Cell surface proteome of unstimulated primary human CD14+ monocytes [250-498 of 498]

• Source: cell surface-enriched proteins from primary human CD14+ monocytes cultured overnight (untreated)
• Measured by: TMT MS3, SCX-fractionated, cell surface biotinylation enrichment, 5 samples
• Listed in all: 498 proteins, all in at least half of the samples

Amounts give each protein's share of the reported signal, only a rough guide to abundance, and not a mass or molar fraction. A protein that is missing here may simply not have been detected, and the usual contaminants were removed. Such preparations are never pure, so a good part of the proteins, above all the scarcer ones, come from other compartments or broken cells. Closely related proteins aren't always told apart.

rank	gene_name	amount (ppm)	annotated_in
250	LRRC25	1100	membrane and cytoplasm
251	ACTR2	1100	cytoplasm and cytoskeleton
252	FN1	1100	secreted and extracellular space
253	DPYSL2	1100	cytoplasm and cytosol
254	A1BG	1100	secreted
255	PTAFR	1100	cell membrane
256	PCBP1	1100	nucleus and cytoplasm
257	MILR1	1100	cell membrane
258	HLA-DPB1	1100	cell membrane and endoplasmic reticulum
259	TMEM30A	1100	membrane and cell membrane
260	HLA-DQB1	1000	cell membrane and endoplasmic reticulum
261	ENG	1000	cell membrane
262	CD151	1000	cell membrane
263	H1-3	1000	nucleus and chromosome
264	U2AF2	1000	nucleus
265	SPTBN1	1000	cytoplasm and cytoskeleton
266	SIGLEC10	1000	cell membrane and secreted
267	STIP1	1000	cytoplasm and nucleus
268	GPR68	1000	cell membrane
269	COL6A3	1000	secreted and extracellular space
270	H2AC18	1000	nucleus and chromosome
271	TLR4	1000	cell membrane and early endosome
272	RPL23	1000	cytoplasm
273	SLC25A3	1000	mitochondrion
274	ITGA2	1000	membrane
275	QSOX1	990	Golgi and secreted
276	BMPR2	990	cell membrane
277	NIBAN1	990	cytoplasm and membrane
278	RAB8B	980	cell membrane and cytoplasmic vesicle
279	PFN1	970	cytoplasm and cytoskeleton
280	HADHA	970	mitochondrion
281	LDHA	960	cytoplasm
282	HSPE1	950	mitochondrion
283	SELPLG	950	membrane
284	RNH1	950	cytoplasm and nucleus
285	TRPV2	940	cell membrane and cytoplasm
286	TNFRSF1B	940	cell membrane and secreted
287	CD83	930	membrane
288	LILRB3	930	cell membrane
289	NPC1	920	late endosome membrane and lysosome
290	S100A4	910	secreted and nucleus
291	ATP2B4	900	cell membrane and cell projection
292	ATP5F1B	900	mitochondrion
293	YWHAZ	900	cytoplasm and melanosome
294	LASP1	890	cytoplasm and cell cortex
295	RBM39	890	nucleus
296	FCER1G	890	cell membrane
297	RPL3	880	nucleus and nucleolus
298	SCARF1	880	membrane
299	CASP1	870	cytoplasm and cell membrane
300	CLIC1	870	nucleus and cytoplasm
301	CTSB	850	lysosome and melanosome
302	RAB10	850	cytoplasmic vesicle membrane and Golgi
303	TUBB4B	840	cytoplasm and cytoskeleton
304	SIDT2	840	lysosome and cell membrane
305	SLC44A1	840	cell membrane and mitochondrion
306	GRB2	830	nucleus and cytoplasm
307	FCAR	830	cell membrane and secreted
308	UQCRC1	820	mitochondrion
309	ADGRE1	820	cell membrane
310	CLEC5A	820	cell membrane
311	LMNB1	820	nucleus
312	RACK1	810	cell membrane and cytoplasm
313	GP1BB	810	membrane
314	SRC	810	cell membrane and mitochondrion
315	ADAM15	810	endomembrane system and cell junction
316	PPIG	810	nucleus
317	CPD	800	cell membrane
318	TUBB6	800	cytoplasm and cytoskeleton
319	HADHB	800	mitochondrion and endoplasmic reticulum
320	SLC2A9	800	cell membrane and basolateral cell membrane
321	SIGLEC7	800	membrane
322	IFNAR1	800	cell membrane and late endosome
323	RPS2	800	cytoplasm and nucleus
324	MACF1	800	cytoplasm and cytoskeleton
325	CD59	790	cell membrane and secreted
326	CSF1R	790	cell membrane
327	ACTN1	780	cytoplasm and cytoskeleton
328	VNN1	780	cell membrane
329	RRBP1	780	endoplasmic reticulum
330	HLA-E	770	cell membrane and Golgi
331	HSPA9	770	mitochondrion and nucleus
332	UQCRC2	770	mitochondrion
333	RPSA	770	cell membrane and cytoplasm
334	RPL8	760	cytoplasm
335	STEAP3	750	endosome membrane
336	PRDX2	740	cytoplasm
337	EFHD2	740	membrane raft
338	HNRNPM	740	nucleus and nucleolus
339	TMSB10	730	cytoplasm and cytoskeleton
340	GDI1	720	cytoplasm and Golgi
341	CD34	720	membrane
342	IGSF6	710	membrane
343	REEP5	710	endoplasmic reticulum and sarcoplasmic reticulum membrane
344	SERPING1	710	secreted
345	CD38	700	cell surface and membrane
346	TXN	690	nucleus and cytoplasm
347	LAMP2	690	lysosome and endosome membrane
348	RPL7A	690	cytoplasm
349	CR1	690	membrane
350	FAS	690	cell membrane and membrane raft
351	SLC11A1	680	late endosome membrane and lysosome
352	CD99	680	membrane
353	RPL15	680	cytoplasm
354	RPL13	670	cytoplasm
355	GPI	670	cytoplasm and secreted
356	MX1	670	cytoplasm and endoplasmic reticulum
357	STEAP4	670	cell membrane and Golgi
358	HNRNPA3	660	nucleus
359	PLP2	660	membrane
360	RDX	660	cell membrane and cytoplasm
361	YWHAQ	660	cytoplasm
362	HCAR3	660	cell membrane
363	BCAP31	650	endoplasmic reticulum
364	ECE1	650	cell membrane
365	IFIT3	640	cytoplasm and mitochondrion
366	ERGIC2	640	endoplasmic reticulum and Golgi
367	VCP	640	cytoplasm and cytosol
368	WARS1	640	cytoplasm
369	TXNIP	630	cytoplasm and nucleus
370	MDH2	630	mitochondrion
371	TMC8	630	endoplasmic reticulum and Golgi
372	MGAT1	630	Golgi and cytoplasm
373	SUSD1	610	membrane
374	GNB2	610	cytoplasm and perinuclear region
375	ERGIC3	600	endoplasmic reticulum and Golgi
376	CCT4	590	cytoplasm and melanosome
377	MYL6	590	
378	PGD	580	cytoplasm
379	FGR	580	cell membrane and cell projection
380	PLAUR	580	cell membrane and cell projection
381	PRDX4	570	cytoplasm and endoplasmic reticulum
382	COX5A	570	mitochondrion
383	FSCN1	560	cytoplasm and cytosol
384	PCCB	560	mitochondrion
385	DHX9	560	nucleus and nucleoplasm
386	HNRNPA2B1	550	nucleus and nucleoplasm
387	ATP5PD	550	mitochondrion
388	RPS9	550	cytoplasm and nucleus
389	CD22	550	cell membrane
390	EPRS1	540	cytoplasm and cytosol
391	GALNT1	540	Golgi and secreted
392	RPL26	540	cytoplasm
393	SRSF8	530	nucleus
394	PLIN3	530	lipid droplet and endosome membrane
395	ARCN1	520	cytoplasm and Golgi
396	ACTR3	520	cytoplasm and cytoskeleton
397	GP1BA	520	membrane
398	MTHFD1	520	cytoplasm
399	HK1	510	mitochondrion and cytoplasm
400	CD40	510	cell membrane and secreted
401	EEF1G	510	
402	COPG1	510	cytoplasm and Golgi
403	MET	500	membrane and secreted
404	HLA-B	500	cell membrane and endoplasmic reticulum
405	S100A11	490	cytoplasm and nucleus
406	RAB14	490	recycling endosome and early endosome membrane
407	SRSF4	490	nucleus
408	SIRPB1	490	cell membrane
409	RPL27A	480	cytoplasm
410	RPL19	480	cytoplasm
411	MYL12B	480	
412	MVP	480	cytoplasm and nucleus
413	CNDP2	480	cytoplasm
414	SLAMF1	470	cell membrane and secreted
415	PEBP1	470	cytoplasm
416	HSPB1	460	cytoplasm and nucleus
417	PLS3	460	cytoplasm
418	MYH10	460	cell projection and lamellipodium
419	SAMHD1	460	nucleus and chromosome
420	STX11	460	membrane and Golgi
421	ATP6AP1	450	endoplasmic reticulum and cytoplasmic vesicle
422	RPL31	450	cytoplasm
423	SLC25A24	450	mitochondrion
424	PRNP	440	cell membrane and Golgi
425	MYO1C	430	cytoplasm and nucleus
426	RFTN1	430	cell membrane and cytoplasm
427	OSCAR	430	secreted and cell membrane
428	HDLBP	420	cytoplasm and nucleus
429	SEMA4A	420	cell membrane
430	P2RX1	420	cell membrane
431	TTYH3	420	cell membrane
432	ANXA5	410	
433	IGSF8	410	cell membrane
434	KHSRP	410	nucleus and cytoplasm
435	CAT	410	peroxisome
436	CORO1A	410	cytoplasm and cytoskeleton
437	BTN3A1	400	cell membrane
438	SSRP1	400	nucleus and nucleolus
439	SLC5A3	400	apical cell membrane and basolateral cell membrane
440	ITGB8	400	cell membrane
441	UGDH	400	
442	CXCR2	400	cell membrane
443	COX5B	390	mitochondrion
444	LAIR1	390	cell membrane
445	ANXA7	390	
446	GLUD1	390	mitochondrion and endoplasmic reticulum
447	YWHAG	390	cytoplasm and cytosol
448	DPP4	390	secreted and cell membrane
449	PCMT1	380	cytoplasm and cytosol
450	ATP6V1E1	380	apical cell membrane and cytoplasmic vesicle
451	RPS5	370	cytoplasm and nucleus
452	GPBAR1	360	cell membrane
453	ALDH9A1	360	cytoplasm and cytosol
454	TUFM	360	mitochondrion
455	GNA13	360	cell membrane and melanosome
456	ST6GAL1	350	Golgi and secreted
457	RPL38	350	cytoplasm
458	ACAA2	350	mitochondrion
459	STAT1	340	cytoplasm and nucleus
460	TXNDC5	340	endoplasmic reticulum
461	ACTB	330	cytoplasm and cytoskeleton
462	PRDX6	320	cytoplasm and lysosome
463	CLEC12A	320	cell membrane
464	GNG12	320	cell membrane
465	ARHGDIA	310	cytoplasm
466	CALD1	310	cytoplasm and cytoskeleton
467	SLC7A7	310	basolateral cell membrane
468	UGP2	300	cytoplasm
469	RPL30	300	cytoplasm
470	EZR	300	apical cell membrane and cell projection
471	PARK7	290	cell membrane and cytoplasm
472	ACADVL	280	mitochondrion
473	SEPTIN9	270	cytoplasm and cytoskeleton
474	USP5	270	cytoplasm and stress granule
475	ADGRE2	270	cell membrane and cell projection
476	LIMA1	270	cytoplasm and cell junction
477	RAB11B	270	recycling endosome membrane and cytoplasmic vesicle
478	PALM2AKAP2	270	apical cell membrane
479	GLIPR2	260	Golgi
480	ELAVL1	260	cytoplasm and nucleus
481	ATP1B1	250	cell membrane and apical cell membrane
482	CAND1	230	cytoplasm and nucleus
483	LILRA5	230	cell membrane and secreted
484	SLAMF7	230	membrane
485	MACROH2A1	220	nucleus and chromosome
486	RPS3	210	cytoplasm and nucleus
487	FASN	200	cytoplasm and melanosome
488	RPS25	190	cytoplasm
489	SOD1	190	cytoplasm and nucleus
490	RPL22	180	cytoplasm
491	EIF3M	180	cytoplasm
492	SH3GL1	170	cytoplasm and early endosome membrane
493	SHMT2	170	mitochondrion and cytoplasm
494	EEF1D	170	nucleus
495	FFAR2	160	cell membrane
496	RPS6	130	cytoplasm and nucleus
497	PDLIM1	120	cytoplasm and cytoskeleton
498	AGRN	120	secreted and extracellular space